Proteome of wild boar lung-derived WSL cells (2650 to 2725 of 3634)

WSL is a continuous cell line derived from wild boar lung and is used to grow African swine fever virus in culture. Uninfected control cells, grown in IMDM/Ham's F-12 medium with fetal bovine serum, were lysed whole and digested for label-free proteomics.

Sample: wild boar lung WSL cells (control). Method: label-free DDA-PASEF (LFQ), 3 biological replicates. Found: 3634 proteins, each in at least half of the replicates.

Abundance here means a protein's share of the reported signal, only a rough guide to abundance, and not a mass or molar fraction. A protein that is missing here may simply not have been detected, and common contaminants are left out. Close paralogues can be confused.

rank	id	protein_name	abundance (ppm)
2650	ENSSSCP00000007454	ENSSSCG00000006996 FSHD region gene 1 - HGNC:3954	46
2651	ENSSSCP00000060363	ENSSSCG00000037621 KIAA1522 - VGNC Symbol VGNC:89444	45
2652	ENSSSCP00000069980	ENSSSCG00000003589 serine and arginine rich splicing factor 4 - NCBI gene (formerly Entrezgene) 768101	45
2653	ENSSSCP00000010053	ENSSSCG00000009419 descr. not available	45
2654	ENSSSCP00000038545	ENSSSCG00000033033 toll interacting protein - VGNC Symbol VGNC:94301	45
2655	ENSSSCP00000071234	ENSSSCG00000013362 UEV and lactate/malate dehyrogenase domains - VGNC Symbol VGNC:100879	45
2656	ENSSSCP00000042658	ENSSSCG00000010862 CDC42 binding protein kinase alpha - VGNC Symbol VGNC:95847	45
2657	OXCT1	Succinyl-CoA:3-ketoacid coenzyme A transferase 1, mitochondrial	45
2658	ENSSSCP00000004721	ENSSSCG00000004374 glutaminyl-tRNA amidotransferase subunit QRSL1 - VGNC Symbol VGNC:96759	45
2659	ENSSSCP00000056763	ENSSSCG00000001518 inositol 1 4 5-trisphosphate receptor type 3 - VGNC Symbol VGNC:89254	45
2660	ENSSSCP00000046327	ENSSSCG00000038772 IKBKB interacting protein - VGNC Symbol VGNC:103291	45
2661	ENSSSCP00000043704	ENSSSCG00000038943 target of myb1 membrane trafficking protein - VGNC Symbol VGNC:95552	45
2662	ENSSSCP00000069551	ENSSSCG00000012813 BRCA1/BRCA2-containing complex subunit 3 - VGNC Symbol VGNC:85870	45
2663	ENSSSCP00000022308	ENSSSCG00000012486 cleavage stimulation factor subunit 2 - VGNC Symbol VGNC:87050	45
2664	ENSSSCP00000059612	ENSSSCG00000021669 microtubule affinity regulating kinase 3 - VGNC Symbol VGNC:90026	45
2665	ENSSSCP00000002616	ENSSSCG00000002414 SEL1L adaptor subunit of ERAD E3 ubiquitin ligase - VGNC Symbol VGNC:92687	45
2666	ENSSSCP00000065126	ENSSSCG00000031083 SUZ RNA binding domain containing 1 - VGNC Symbol VGNC:98622	45
2667	ENSSSCP00000043156	ENSSSCG00000038506 CD46 molecule complement regulatory protein - NCBI gene (formerly Entrezgene) 396922	45
2668	ENSSSCP00000004465	ENSSSCG00000004133 alpha-L-fucosidase 2 - VGNC Symbol VGNC:88263	45
2669	ENSSSCP00000042175	ENSSSCG00000003168 aldehyde dehydrogenase 16 family member A1 - VGNC Symbol VGNC:96905	45
2670	ENSSSCP00000069971	ENSSSCG00000010401 of 2 Hsap:WASH complex subunit 2A - HGNC:23416	45
2671	ENSSSCP00000043625	ENSSSCG00000035505 YTH domain containing 1 - VGNC Symbol VGNC:95041	45
2672	ENSSSCP00000015923	ENSSSCG00000014998 aminoadipate-semialdehyde dehydrogenase-phosphopantetheinyl transferase - VGNC Symbol VGNC:84943	45
2673	ENSSSCP00000006808	ENSSSCG00000006385 nicastrin - VGNC Symbol VGNC:90621	45
2674	ENSSSCP00000053183	ENSSSCG00000017895 rabaptin RAB GTPase binding effector protein 1 - VGNC Symbol VGNC:99032	45
2675	ENSSSCP00000019280	ENSSSCG00000021698 ribosomal RNA processing 1B - VGNC Symbol VGNC:92466	45
2676	ENSSSCP00000035064	ENSSSCG00000024424 family with sequence similarity 91 member A1 - VGNC Symbol VGNC:97998	45
2677	ENSSSCP00000039295	ENSSSCG00000012890 T cell immune regulator 1 ATPase H+ transporting V0 subunit a3 - VGNC Symbol VGNC:93828	45
2678	ENSSSCP00000039019	ENSSSCG00000035706 descr. not available	45
2679	ENSSSCP00000053289	ENSSSCG00000035403 regulatory factor X2 - VGNC Symbol VGNC:92244	45
2680	ENSSSCP00000060275	ENSSSCG00000011261 WD repeat domain 48 - VGNC Symbol VGNC:94925	45
2681	ENSSSCP00000037161	ENSSSCG00000003035 glycogen synthase kinase 3 alpha - VGNC Symbol VGNC:101489	45
2682	ENSSSCP00000057370	ENSSSCG00000034994 A-kinase anchoring protein 1 - VGNC Symbol VGNC:85214	44
2683	ENSSSCP00000032849	ENSSSCG00000038026 RAB12 member RAS onco family - VGNC Symbol VGNC:98237	44
2684	ENSSSCP00000072838	ENSSSCG00000035410 interacts with SUPT6H CTD assembly factor 1 - VGNC Symbol VGNC:96083	44
2685	ENSSSCP00000036870	ENSSSCG00000002743 IST1 factor associated with ESCRT-III - VGNC Symbol VGNC:98480	44
2686	ENSSSCP00000002945	ENSSSCG00000002729 VAC14 component of PIKFYVE complex - VGNC Symbol VGNC:98405	44
2687	ENSSSCP00000037439	ENSSSCG00000036115 protein phosphatase 3 regulatory subunit B alpha - HGNC:9317	44
2688	ENSSSCP00000007385	ENSSSCG00000006927 protein kinase N2 - VGNC Symbol VGNC:91482	44
2689	ENSSSCP00000053314	ENSSSCG00000009479 RNA binding motif protein 26 - VGNC Symbol VGNC:92153	44
2690	ENSSSCP00000066326	ENSSSCG00000040827 CFAP298-TCP10L readthrough - HGNC:54636	44
2691	ENSSSCP00000064488	ENSSSCG00000007307 NFS1 cysteine desulfurase - VGNC Symbol VGNC:99724	44
2692	ENSSSCP00000064301	ENSSSCG00000023818 mitochondrial ribosomal protein S27 - HGNC:14512	44
2693	ENSSSCP00000051894	ENSSSCG00000011342 DExH-box helicase 30 - VGNC Symbol VGNC:87289	44
2694	ENSSSCP00000007174	ENSSSCG00000006727 WD repeat domain 3 - VGNC Symbol VGNC:94913	44
2695	ENSSSCP00000014818	ENSSSCG00000013938 GATA zinc finger domain containing 2A - VGNC Symbol VGNC:88368	44
2696	ENSSSCP00000072213	ENSSSCG00000029808 eukaryotic translation initiation factor 2B subunit gamma - VGNC Symbol VGNC:87611	44
2697	ENSSSCP00000018804	ENSSSCG00000017748 neurofibromin 1 - VGNC Symbol VGNC:90704	44
2698	ENSSSCP00000012692	ENSSSCG00000011912 queuine tRNA-ribosyltransferase accessory subunit 2 - VGNC Symbol VGNC:92036	44
2699	ENSSSCP00000014272	ENSSSCG00000013423 WD repeat domain 18 - VGNC Symbol VGNC:94908	44
2700	ENSSSCP00000074579	ENSSSCG00000012434 ATRX chromatin remodeler - VGNC Symbol VGNC:85686	44
2701	ENSSSCP00000008277	ENSSSCG00000007749 of 2 Hsap:mitochondrial ribosomal protein S17 - HGNC:14047	44
2702	ENSSSCP00000044743	ENSSSCG00000009776 strawberry notch homolog 1 - VGNC Symbol VGNC:92596	44
2703	ENSSSCP00000012201	ENSSSCG00000011449 G protein nucleolar 3 - VGNC Symbol VGNC:88540	44
2704	ENSSSCP00000049377	ENSSSCG00000039516 leucine rich repeat containing 47 - VGNC Symbol VGNC:89845	44
2705	ENSSSCP00000019518	ENSSSCG00000027324 VPS35 endosomal protein sorting factor like - VGNC Symbol VGNC:94849	44
2706	ENSSSCP00000042720	ENSSSCG00000001732 methylmalonyl-CoA mutase - VGNC Symbol VGNC:98131	44
2707	ENSSSCP00000024670	ENSSSCG00000011619 eukaryotic elongation factor selenocysteine-tRNA specific - VGNC Symbol VGNC:87558	44
2708	NIP7	60S ribosome subunit biogenesis protein NIP7 homolog	44
2709	ENSSSCP00000060348	ENSSSCG00000005425 solute carrier family 44 member 1 - VGNC Symbol VGNC:93118	44
2710	ENSSSCP00000013787	ENSSSCG00000012966 chromosome 2 C11orf68 homolog - VGNC Symbol VGNC:85999	44
2711	ENSSSCP00000033759	ENSSSCG00000016512 zinc finger CCCH-type containing antiviral 1 - VGNC Symbol VGNC:95102	44
2712	ENSSSCP00000018820	ENSSSCG00000017761 unc-119 lipid binding chaperone - VGNC Symbol VGNC:94701	44
2713	ENSSSCP00000043757	ENSSSCG00000033634 exoribonuclease 1 - VGNC Symbol VGNC:97985	44
2714	ENSSSCP00000029651	ENSSSCG00000012822 membrane palmitoylated protein 1 - VGNC Symbol VGNC:98132	44
2715	ENSSSCP00000020285	ENSSSCG00000036758 heat shock protein family A (Hsp70) member 12A - VGNC Symbol VGNC:96684	44
2716	ENSSSCP00000027764	ENSSSCG00000023298 sulfiredoxin 1 - VGNC Symbol VGNC:95751	44
2717	ENSSSCP00000029237	ENSSSCG00000007143 mitochondrial antiviral signaling protein - VGNC Symbol VGNC:96208	44
2718	ENSSSCP00000020008	ENSSSCG00000027550 phospholipase C delta 1 - VGNC Symbol VGNC:91517	43
2719	ENSSSCP00000044532	ENSSSCG00000032357 adaptor protein phosphotyrosine interacting with PH domain and leucine zipper 1 - VGNC Symbol VGNC:85426	43
2720	ENSSSCP00000049393	ENSSSCG00000012642 stromal antigen 2 - VGNC Symbol VGNC:93525	43
2721	ENSSSCP00000057724	ENSSSCG00000024373 thyroid hormone receptor interactor 12 - VGNC Symbol VGNC:95555	43
2722	ENSSSCP00000064917	ENSSSCG00000022451 WD repeat domain 73 - VGNC Symbol VGNC:94939	43
2723	ENSSSCP00000033010	ENSSSCG00000003558 ribosomal protein S6 kinase A1 - VGNC Symbol VGNC:92440	43
2724	ENSSSCP00000068908	ENSSSCG00000032999 frataxin - VGNC Symbol VGNC:88273	43
2725	ENSSSCP00000025102	ENSSSCG00000029212 glycerophosphodiester phosphodiesterase 1 - VGNC Symbol VGNC:88396	43